Title: Danio rerio lrp1aa Low density lipoprotein receptor-related protein 1Aa [A0A0H2UKL4]

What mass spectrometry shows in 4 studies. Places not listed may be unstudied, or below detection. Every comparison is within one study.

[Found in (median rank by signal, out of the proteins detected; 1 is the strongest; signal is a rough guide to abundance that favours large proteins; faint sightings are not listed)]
* larval trunk; no. 2700 of 5700 (1 study)
* eye; no. 1900 of 2700 (1 study)
* larva; no. 3300 of 6000 (1 study)
* embryo; no. 3800 of 7700 (1 study)